**MRPS18B mitochondrial ribosomal protein S18B, Equus caballus [ENSECAP00000020015]**

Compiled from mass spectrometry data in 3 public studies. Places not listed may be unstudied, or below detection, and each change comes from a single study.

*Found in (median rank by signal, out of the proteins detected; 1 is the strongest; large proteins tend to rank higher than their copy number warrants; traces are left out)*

left atrium; no. 1200 of 3100 (3 studies, 1100 to 2100)
left ventricle; no. 1700 of 3600 (2 studies, 1300 to 2200)
right atrium; no. 1800 of 3900 (2 studies, 1300 to 2300)
right ventricle; no. 2100 of 4600 (1 study)